Title: Mitochondrial pyruvate carrier (Dmel\CG9399), Drosophila melanogaster

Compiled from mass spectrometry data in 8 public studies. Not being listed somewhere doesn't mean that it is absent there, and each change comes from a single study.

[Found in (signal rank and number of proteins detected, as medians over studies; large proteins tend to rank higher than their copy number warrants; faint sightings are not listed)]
whole body | no. 890 of 4300 (2 studies, 690 to 1100)
flight muscle | no. 680 of 2200 (1 study)
head | no. 1500 of 5300 (3 studies, 790 to 2100)
prepupa | no. 2500 of 6900 (1 study)

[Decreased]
dissected guts of adult male Drosophila melanogaster; P. entomophila infection (16 h) vs uninfected: 1.6× (n=5)
dissected guts of adult female Drosophila melanogaster; P. entomophila infection (16 h) vs uninfected: 1.9× (n=5)
indirect flight muscles of adult Drosophila melanogaster; salm knockdown vs wild type: 5× (n=2)
whole Drosophila melanogaster flies; germ-free vs conventionally reared: 2.8× (n=3)

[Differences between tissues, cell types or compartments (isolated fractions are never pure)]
Drosophila melanogaster; jump muscle vs flight muscle: 18× lower (n=2)